Gallus gallus FUCA1 (Alpha-L-fucosidase)

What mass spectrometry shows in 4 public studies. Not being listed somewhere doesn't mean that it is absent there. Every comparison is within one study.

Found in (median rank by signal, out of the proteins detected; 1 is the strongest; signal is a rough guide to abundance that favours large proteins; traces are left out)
* brain — no. 3300 of 6300 (1 study)
* liver — no. 3600 of 5300 (1 study)
* chondrogenic micromass culture — no. 3900 of 5900 (1 study)

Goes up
* chondrogenic micromass cultures from chicken embryonic limb bud chondroprogenitor cells; day 15 vs day 1 of chondrogenic culture: 3-fold (n=3)
* chondrogenic micromass cultures from chicken embryonic limb bud chondroprogenitor cells; day 6 vs day 1 of chondrogenic culture: 2.7-fold (n=3)

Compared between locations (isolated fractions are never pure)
* Gallus gallus embryo cells; migrasomes (collagen) vs cell body: 1.9-fold higher (n=3)
* Gallus gallus embryo cells; migrasomes (trypsin) vs cell body: 1.8-fold higher (n=2)